A0A3Q7FT62, Peptidase A1 domain-containing protein in Solanum lycopersicum

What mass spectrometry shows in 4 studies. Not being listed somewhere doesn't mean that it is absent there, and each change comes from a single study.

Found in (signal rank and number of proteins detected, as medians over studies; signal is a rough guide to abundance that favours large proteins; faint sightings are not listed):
leaf — no. 500 of 2100 (1 study)
stamen — no. 1300 of 2100 (1 study)

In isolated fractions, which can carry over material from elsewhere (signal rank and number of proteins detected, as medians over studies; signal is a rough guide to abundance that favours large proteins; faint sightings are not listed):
phloem exudate — no. 75 of 1900 (1 study)
leaf, apoplast — no. 86 of 520 (1 study)